Caenorhabditis elegans C23H3.3 (K Homology domain-containing protein) [A9Z1L6]

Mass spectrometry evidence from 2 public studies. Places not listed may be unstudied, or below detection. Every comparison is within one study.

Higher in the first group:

- daf-2(e1370) vs wild type, both at day 15 of adulthood [whole adult C. elegans worms]: quantified only in daf-2 day 15 (n=4)

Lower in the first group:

- UV-B (60 mJ/cm2, 6 h) vs mock treatment [whole L1 larvae of Caenorhabditis elegans (wild type N2)]: 1.5-fold (n=5)
- day 5 vs day 1 of adulthood, wild type [whole adult C. elegans worms]: 2-fold (n=4)
- day 15 vs day 1 of adulthood, wild type [whole adult C. elegans worms]: quantified only in WT day 1 (n=4)